== Os08g0567000 (Os08g0567000 protein) in Oryza sativa ==

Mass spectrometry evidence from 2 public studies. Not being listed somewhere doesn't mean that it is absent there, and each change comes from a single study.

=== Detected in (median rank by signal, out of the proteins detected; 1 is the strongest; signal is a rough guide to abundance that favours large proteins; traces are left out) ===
shoot  rank 3000 of 4300 (1 study)
leaf  rank 4400 of 7800 (1 study)

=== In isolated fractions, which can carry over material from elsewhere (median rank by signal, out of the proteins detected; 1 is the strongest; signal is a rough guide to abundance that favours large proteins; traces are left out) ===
shoot, extracellular vesicles (Oryza sativa with Rhizoctonia solani)  rank 890 of 3300 (1 study)
shoot, extracellular vesicles  rank 1100 of 3900 (1 study)